cmtr2 – Cap-specific mRNA (nucleoside-2'-O-)-methyltransferase 2, Drosophila melanogaster

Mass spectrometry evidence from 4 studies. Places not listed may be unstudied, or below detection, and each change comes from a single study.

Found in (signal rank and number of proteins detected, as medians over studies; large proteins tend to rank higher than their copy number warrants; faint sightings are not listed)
preblastoderm embryo extract: no. 960 of 2500 (1 study)
S2R+ cells: no. 2600 of 4200 (1 study)
testis: no. 3700 of 5700 (1 study)
prepupa: no. 4500 of 6900 (1 study)